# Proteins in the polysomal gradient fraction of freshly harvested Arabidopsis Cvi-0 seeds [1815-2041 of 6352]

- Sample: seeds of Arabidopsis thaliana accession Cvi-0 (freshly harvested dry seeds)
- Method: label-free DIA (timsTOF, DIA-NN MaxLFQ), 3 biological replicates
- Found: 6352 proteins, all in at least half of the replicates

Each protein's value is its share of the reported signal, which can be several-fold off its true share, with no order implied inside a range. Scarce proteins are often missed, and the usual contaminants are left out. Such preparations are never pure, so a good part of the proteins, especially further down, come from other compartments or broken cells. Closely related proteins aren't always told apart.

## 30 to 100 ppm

| gene | protein | known location |
| --- | --- | --- |
| AAE15 | Long-chain-fatty-acid--[acyl-carrier-protein] ligase AEE15, chloroplastic | plastid and chloroplast |
| ABCC3 | ABC transporter C family member 3 | membrane |
| ABCI7 | Protein ABCI7, chloroplastic | plastid and chloroplast |
| ACX1 | Peroxisomal acyl-coenzyme A oxidase 1 | peroxisome |
| ACX3 | Acyl-coenzyme A oxidase 3, peroxisomal | peroxisome |
| AHA4 | ATPase 4, plasma membrane-type | cell membrane |
| ALB4 | ALBINO3-like protein 1, chloroplastic | plastid and chloroplast |
| AOG1 | Uncharacterized protein |  |
| AP17 | AP-2 complex subunit sigma | cell membrane and membrane |
| AP22.27 | PQ-loop repeat family protein / transmembrane family protein |  |
| APT3 | Adenine phosphoribosyltransferase 3 | cytoplasm |
| APUM3/APUM2/APUM1 | Pumilio homolog 3 | cytoplasm |
| APUM5 | Pumilio homolog 5 | cytoplasm |
| ARD2/ARD3 | Acireductone dioxygenase 2 | cytoplasm and nucleus |
| ARID5 | AT-rich interactive domain-containing protein 5 | nucleus |
| At1g03210 | Phenazine biosynthesis PhzC/PhzF protein |  |
| At1g06760/At2g30620 | Histone H1.1 | nucleus and chromosome |
| At1g08880/At1g54690 | Probable histone H2AXa | nucleus and chromosome |
| At1g09490 | At1g09490/F14J9_15 |  |
| At1g10490 | RNA cytidine acetyltransferase 1 | nucleus and nucleolus |
| At1g18180 | 3-oxo-5-alpha-steroid 4-dehydrogenase (DUF1295) |  |
| At1g19450/At1g75220 | Sugar transporter ERD6-like 4 | membrane |
| At1g23430 | Peptidase C15, pyroglutamyl peptidase I-like protein |  |
| At1g26690 | Transmembrane emp24 domain-containing protein p24delta9 | endoplasmic reticulum and Golgi |
| At1g26850 | Probable methyltransferase PMT2 | Golgi |
| At1g31830 | Probable polyamine transporter At1g31830 | cell membrane |
| At1g52510 | Alpha/beta-Hydrolases superfamily protein |  |
| At1g60730 | Probable aldo-keto reductase 5 |  |
| At1g62000 | UPF0540 protein At1g62000 |  |
| At1g68220 | Aerobic coproporphyrinogen-III oxidase (DUF1218) |  |
| At1g73020 | Anoctamin-like protein At1g73020 | membrane |
| At1g75140 | Uncharacterized membrane protein At1g75140 | membrane |
| At2g01630 | Glucan endo-1,3-beta-glucosidase 3 | cell membrane |
| At2g05830 | Methylthioribose-1-phosphate isomerase | cytoplasm and nucleus |
| At2g25910 | 3'-5' exonuclease domain-containing protein / K homology domain-containing protein / KH domain-containing protein |  |
| At2g39580 | Zinc finger C3H1 domain protein |  |
| At2g39630 | dolichyl-phosphate beta-glucosyltransferase |  |
| At2g44260 | DUF946 family protein (DUF946) |  |
| At3g06035 | Uncharacterized GPI-anchored protein At3g06035 | cell membrane |
| At3g13560 | Glucan endo-1,3-beta-glucosidase 4 | cell membrane |
| At3g15290 | 3-hydroxyacyl-CoA dehydrogenase family protein |  |
| At3g16895 | Defensin-like protein 47 | secreted |
| At3g17940 | Aldose 1-epimerase |  |
| At3g19340 | Aminopeptidase (DUF3754) |  |
| At3g26720 | Alpha-mannosidase At3g26720 |  |
| At3g46220 | E3 UFM1-protein ligase 1 homolog |  |
| At3g53650 | Histone H2B.8 | nucleus and chromosome |
| At3g53970 | Probable proteasome inhibitor |  |
| At3g58140 | Phenylalanine--tRNA ligase, chloroplastic/mitochondrial | plastid and chloroplast |
| At3g58610 | Ketol-acid reductoisomerase, chloroplastic | plastid and chloroplast |
| At4g11040 | Probable protein phosphatase 2C 54 |  |
| At4g32130 | ER membrane protein complex subunit 7 homolog | membrane |
| At5g03180 | RING/U-box superfamily protein |  |
| At5g11420 | BIIDXI-like protein At5g11420 | secreted and cell wall |
| At5g11700 | Ephrin type-B receptor |  |
| At5g14540 | AT5G14540 protein |  |
| At5g17530 | phosphoglucomutase (alpha-D-glucose-1,6-bisphosphate-dependent) |  |
| At5g20940 | beta-glucosidase |  |
| At5g22580 | Stress-response A/B barrel domain-containing protein At5g22580 |  |
| At5g41770 | Crooked neck protein, putative / cell cycle protein |  |
| At5g42220 | AT5g42220/K5J14_2 |  |
| At5g52580 | TBC1 domain family member 15 |  |
| At5g58090 | Glucan endo-1,3-beta-glucosidase 6 | cell membrane |
| At5g58330 | Malate dehydrogenase [NADP], chloroplastic | plastid and chloroplast |
| AVT6A | Amino acid transporter AVT6A | membrane |
| AXS2/AXS1 | UDP-D-apiose/UDP-D-xylose synthase 2 | cytoplasm |
| BCHC2 | BEACH domain-containing protein C2 |  |
| BI-1 | Bax inhibitor 1 | endoplasmic reticulum |
| CAM1/CAM4/CAM2/… | Calmodulin-1 | cytoplasm and cell membrane |
| CBF5 | H/ACA ribonucleoprotein complex subunit 4 | nucleus and nucleolus |
| CBSDUF6 | DUF21 domain-containing protein At4g33700 | membrane |
| CDA1 | Cytidine deaminase 1 |  |
| CDC48D | Cell division control protein 48 homolog D | nucleus and cytoplasm |
| CGR2 | Probable pectin methylesterase CGR2 | Golgi |
| CLPP3 | ATP-dependent Clp protease proteolytic subunit 3, chloroplastic | plastid and chloroplast |
| COG6 | Conserved oligomeric Golgi complex subunit 6 | Golgi |
| COG7 | Conserved oligomeric Golgi complex subunit 7 | Golgi |
| CP29B | RNA-binding protein CP29B, chloroplastic | plastid and chloroplast |
| CPSF100 | Cleavage and polyadenylation specificity factor subunit 2 | nucleus and cytoplasm |
| CSN3 | COP9 signalosome complex subunit 3 | cytoplasm and nucleus |
| CSN4 | COP9 signalosome complex subunit 4 | cytoplasm and nucleus |
| CURT1B | Protein CURVATURE THYLAKOID 1B, chloroplastic | plastid and chloroplast |
| DIN4 | 2-oxoisovalerate dehydrogenase subunit beta 2, mitochondrial | mitochondrion |
| DJA7 | Molecular chaperone Hsp40/DnaJ family protein |  |
| DL4005W | Dynein light chain |  |
| DRG1 | Developmentally-regulated G-protein 1 | cytoplasmic vesicle and cytoplasm |
| DRP1C | Phragmoplastin DRP1C | cytoplasm and cytoskeleton |
| DRT102 | DNA damage-repair/toleration protein DRT102 |  |
| DTX24 | Protein DETOXIFICATION 24 | membrane |
| DTX33 | Protein DETOXIFICATION 33 | membrane |
| E1-BETA-2/PDH-E1 BETA | Pyruvate dehydrogenase E1 component subunit beta-3, chloroplastic | plastid and chloroplast |
| ECHIA | Probable enoyl-CoA hydratase 1, peroxisomal | peroxisome |
| EIF(ISO)4G1 | Eukaryotic translation initiation factor isoform 4G-1 |  |
| EIF(ISO)4G2 | Eukaryotic translation initiation factor isoform 4G-2 |  |
| EIF2 | protein-synthesizing GTPase |  |
| EIF2B | Eukaryotic translation initiation factor 2 subunit beta | cytoplasm and cytosol |
| ELP1 | Elongator complex protein 1 | cytoplasm and nucleus |
| EMB2731 | ER membrane protein complex subunit 8/9 homolog |  |
| ENH1 | Rubredoxin family protein |  |
| ERF1-1 | Eukaryotic peptide chain release factor subunit 1-1 | cytoplasm |
| EXA1 | Protein ESSENTIAL FOR POTEXVIRUS ACCUMULATION 1 | cytoplasm and cytosol |
| F17O14.7 | AT3g08600/F17O14_7 |  |
| F18L15.150 |  |  |
| FIM1 | Fimbrin-1 | cytoplasm and cytoskeleton |
| FNRL | F9L1.8 protein |  |
| FRO1 | NADH dehydrogenase [ubiquinone] iron-sulfur protein 4, mitochondrial | mitochondrion |
| FTSH11 | ATP-dependent zinc metalloprotease FTSH 11, chloroplastic/mitochondrial | mitochondrion and plastid |
| FTSH4 | ATP-dependent zinc metalloprotease FTSH 4, mitochondrial | mitochondrion |
| FTSHI4 | Probable inactive ATP-dependent zinc metalloprotease FTSHI 4, chloroplastic | plastid and chloroplast |
| FTSZ1 | Cell division protein FtsZ homolog 1, chloroplastic | plastid and chloroplast |
| FTSZ2-1 | Cell division protein FtsZ homolog 2-1, chloroplastic | plastid and chloroplast |
| G6PD4 | Inactive glucose-6-phosphate 1-dehydrogenase 4, chloroplastic | plastid and chloroplast |
| GAMMA-ADR | AP-1 complex subunit gamma-1 | Golgi and cytoplasmic vesicle |
| GAPCP2/GAPCP1 | Glyceraldehyde-3-phosphate dehydrogenase GAPCP2, chloroplastic | plastid and chloroplast |
| GDCST | Aminomethyltransferase, mitochondrial | mitochondrion |
| GDI1 | Guanosine nucleotide diphosphate dissociation inhibitor 1 |  |
| GLY1 | Glycerol-3-phosphate dehydrogenase [NAD(+)] 2, chloroplastic | plastid and chloroplast |
| GRXS17 | Monothiol glutaredoxin-S17 | cytoplasm |
| GSTU5 | Glutathione S-transferase U5 | cytoplasm and cytosol |
| HDC1 | Zinc finger CCCH domain protein |  |
| HISN8 | Histidinol dehydrogenase, chloroplastic | plastid and chloroplast |
| HLB1 | Protein HLB1 | cytoplasm and endomembrane system |
| HPR3 | Glyoxylate/hydroxypyruvate reductase HPR3 |  |
| HSP15.7 | 15.7 kDa heat shock protein, peroxisomal | peroxisome |
| HSP70-1 | Heat shock 70 kDa protein 1 | cytoplasm and cytosol |
| HSP90-5 | Heat shock protein 90-5, chloroplastic | plastid and chloroplast |
| HXK1 | Hexokinase-1 | mitochondrion and nucleus |
| IPS1/IPS2 | Inositol-3-phosphate synthase isozyme 1 | cytoplasm and cytosol |
| ITPK4 | Inositol 1,3,4-trisphosphate 5/6-kinase 4 |  |
| KEU | SNARE-interacting protein KEULE | cytoplasm and membrane |
| LETM1 | Mitochondrial proton/calcium exchanger protein |  |
| LGALDH | L-galactose dehydrogenase |  |
| LON2 | Lon protease homolog 2, peroxisomal | peroxisome |
| LPAT2 | 1-acyl-sn-glycerol-3-phosphate acyltransferase 2 | endoplasmic reticulum |
| LTPG21 | Non-specific lipid transfer protein GPI-anchored 21 | cell membrane |
| MAGO | Protein mago nashi homolog | nucleus and nucleolus |
| MCTP6 | Multiple C2 domain and transmembrane region protein 6 | cell membrane and cytoplasm |
| MFT | Protein MOTHER of FT and TFL1 | cytoplasm |
| MIND1 | Septum site-determining protein minD homolog, chloroplastic | plastid and chloroplast |
| MO3 | Monooxygenase 3 |  |
| MPA24.10 | 2-oxoglutarate dehydrogenase, mitochondrial |  |
| MTI20.11 | At5g57860 |  |
| MWF20.9 | AT5g43400/MWF20_9 |  |
| NAT3 | Nucleobase-ascorbate transporter 3 | membrane |
| NDC1 | Alternative NAD(P)H-ubiquinone oxidoreductase C1, chloroplastic/mitochondrial | mitochondrion and plastid |
| NERD | Zinc finger CCCH domain-containing protein 19 | nucleus |
| NOP5-2 | Probable nucleolar protein 5-2 | nucleus and nucleolus |
| NOT9A | Cell differentiation, Rcd1-like protein |  |
| NPSN13 | Novel plant SNARE 13 | membrane |
| NRPB11 | DNA-directed RNA polymerases II, IV and V subunit 11 | nucleus |
| NRPC2 | DNA-directed RNA polymerase III subunit 2 | nucleus |
| NUP1 | Nuclear pore complex protein NUP1 | nucleus and nuclear pore complex |
| NUP96 | Nuclear pore complex protein NUP96 | nucleus and nuclear pore complex |
| OMA1 | Mitochondrial metalloendopeptidase OMA1 | mitochondrion |
| PAP29 | Probable inactive purple acid phosphatase 29 | secreted |
| PDIL1-3 | Protein disulfide isomerase-like 1-3 | endoplasmic reticulum |
| PDIL2-3 | Protein disulfide-isomerase 2-3 | endoplasmic reticulum |
| PDIL5-2 | Protein disulfide-isomerase 5-2 | membrane |
| PDIL5-4 | Protein disulfide-isomerase 5-4 | membrane |
| PER43 | Peroxidase 43 | secreted |
| PHB6 | Prohibitin-6, mitochondrial | mitochondrion |
| PLDALPHA2 | Phospholipase D alpha 2 | cytoplasm and membrane |
| PLT6 | Probable polyol transporter 6 | membrane |
| PMDH1 | Malate dehydrogenase 1, peroxisomal | peroxisome |
| PMK | Phosphomevalonate kinase, peroxisomal | peroxisome |
| PMM | Phosphomannomutase | cytoplasm |
| PREP1 | Presequence protease 1, chloroplastic/mitochondrial | plastid and chloroplast |
| PSAL | Photosystem I reaction center subunit XI, chloroplastic | plastid and chloroplast |
| psbA | Photosystem II protein D1 | plastid and chloroplast |
| PXM16 | Insulin-degrading enzyme-like 1, peroxisomal | peroxisome |
| PXN | Peroxisomal nicotinamide adenine dinucleotide carrier | glyoxysome membrane |
| RABA4C/RABA4A/RABA4B | Ras-related protein RABA4c | cell membrane |
| RABC1 | Ras-related protein RABC1 | cell membrane |
| RABE1C | Ras-related protein RABE1c | Golgi and cell membrane |
| RD19A | Cysteine protease RD19A | lytic vacuole and nucleus |
| RD21B | Probable cysteine protease RD21B |  |
| RER2 | Protein RETICULATA-RELATED 2, chloroplastic | plastid and chloroplast |
| RFC3 | Replication factor C subunit 3 | nucleus |
| RPAC43 | DNA-directed RNA polymerases I and III subunit RPAC1 |  |
| RPL1 | Large ribosomal subunit protein uL1c | plastid and chloroplast |
| RPL10 | Large ribosomal subunit protein uL10c | plastid and chloroplast |
| RPL34C | Large ribosomal subunit protein eL34x |  |
| RPL35D | Large ribosomal subunit protein uL29w |  |
| rpoA | DNA-directed RNA polymerase subunit alpha | plastid and chloroplast |
| RPP0C | Large ribosomal subunit protein uL10x |  |
| rps3 | Small ribosomal subunit protein uS3c | plastid and chloroplast |
| RRF | Ribosome-recycling factor, chloroplastic | plastid and chloroplast |
| RST1 | Protein RST1 | cell membrane and cytoplasm |
| SAC7 | Phosphoinositide phosphatase SAC7 | endoplasmic reticulum and cytoplasmic vesicle membrane |
| SCPL25 | Serine carboxypeptidase-like 25 | secreted |
| SDR3c | Short-chain dehydrogenase reductase 3c |  |
| SEC23B | Protein transport protein SEC23 B | cytoplasmic vesicle and copii-coated vesicle membrane |
| SEC24A | Protein transport protein SEC24 A | cytoplasmic vesicle and copii-coated vesicle membrane |
| SERGT1 | Peptidyl serine alpha-galactosyltransferase | endoplasmic reticulum |
| SGR2 | Phospholipase SGR2 | vacuole |
| SKD1 | Protein SUPPRESSOR OF K(+) TRANSPORT GROWTH DEFECT 1 | cytoplasm and nucleus |
| SQS1 | Squalene synthase 1 | endoplasmic reticulum |
| SRF7 | Protein STRUBBELIG-RECEPTOR FAMILY 7 | membrane |
| STR18 | Thiosulfate sulfurtransferase 18 | cytoplasm |
| STT3A | Dolichyl-diphosphooligosaccharide--protein glycosyltransferase subunit STT3A | endoplasmic reticulum |
| SWIB4 | At3g03590 |  |
| SWO1 | Protein SWOLLEN 1 | nucleus |
| SYP121 | Syntaxin-121 | cell membrane and Golgi |
| SYP32 | Syntaxin-32 | Golgi |
| T22P22_200 | At5g11810 |  |
| TGD1 | Protein TRIGALACTOSYLDIACYLGLYCEROL 1, chloroplastic | plastid and chloroplast |
| THFS | Formate--tetrahydrofolate ligase |  |
| THO1 | THO complex subunit 1 | nucleus |
| TIM | Triosephosphate isomerase, chloroplastic | plastid and chloroplast |
| TRAPPC13 | At2g47960/T9J23.10 |  |
| TRX5 | Thioredoxin H5 | cytoplasm |
| TT10 | Laccase-15 | secreted and extracellular space |
| TUBB7 | Tubulin beta-7 chain | cytoplasm and cytoskeleton |
| UAH | Ureidoglycolate hydrolase | endoplasmic reticulum |
| UBP3 | Ubiquitin carboxyl-terminal hydrolase 3 | nucleus |
| UBP5 | Ubiquitin carboxyl-terminal hydrolase 5 |  |
| UFD1 |  |  |
| UGT71B2 | UDP-glycosyltransferase 71B2 |  |
| UGT90A1 | UDP-glycosyltransferase 90A1 |  |
| UREG | Urease accessory protein G |  |
| VDE1 | Violaxanthin de-epoxidase, chloroplastic | plastid and chloroplast |
| VIK | Serine/threonine-protein kinase VIK | vacuole |
| VPS18 | Vacuolar sorting protein 18 | endosome membrane and vacuole |
| VPS3 | Vacuolar sorting protein 3 | endosome membrane and cytoplasm |
| WDR26 | WD repeat-containing protein 26 homolog | cytoplasm |
| XEG113 | Arabinosyltransferase XEG113 | Golgi |
| XPD | General transcription and DNA repair factor IIH helicase subunit XPD | nucleus |